Title: Ascc2, Activating signal cointegrator 1 complex subunit 2, Rattus norvegicus [A0A8I6ANY1]

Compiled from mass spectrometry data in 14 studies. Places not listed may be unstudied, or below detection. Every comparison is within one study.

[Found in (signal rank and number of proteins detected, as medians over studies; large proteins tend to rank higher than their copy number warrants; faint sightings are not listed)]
- liver [rank 2300 of 5200 (2 studies, 2100 to 2400)]
- submandibular gland [rank 2500 of 4700 (1 study)]
- INS-1E cells [rank 3800 of 10000 (1 study)]
- RCS cells [rank 2300 of 3400 (1 study)]
- INS-1 cells [rank 2800 of 5000 (1 study)]
- NR8383 cells [rank 3500 of 6000 (1 study)]
- hippocampus [rank 4400 of 8500 (2 studies, 3500 to 5300)]
- primitive heart tube [rank 4100 of 7100 (1 study)]
- bone marrow mesenchymal stromal cells [rank 4200 of 7300 (1 study)]
- neurointermediate lobe of pituitary [rank 4500 of 7400 (2 studies, 4400 to 4600)]
- cultured neuronal cells [rank 4200 of 6300 (1 study)]
- heart primordium [rank 4600 of 7200 (1 study)]

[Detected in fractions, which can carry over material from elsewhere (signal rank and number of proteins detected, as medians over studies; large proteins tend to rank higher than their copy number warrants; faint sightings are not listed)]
- INS-1E cells, membranes [rank 2300 of 9300 (1 study)]

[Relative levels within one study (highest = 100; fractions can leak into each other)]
- fractions of INS-1E cells: membranes 100, whole 50, nucleus 49, cytoplasm 31

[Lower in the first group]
- rat RCS chondrosarcoma cells | Torin1 vs untreated, Fam134a/b/c triple knockout | 1.6-fold (n=4)

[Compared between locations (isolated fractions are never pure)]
- Rattus norvegicus INS-1E cells | cytoplasm vs total lysate | 2-fold lower (n=3)
- Rattus norvegicus INS-1E cells | membrane fraction vs total lysate | 1.7-fold higher (n=3)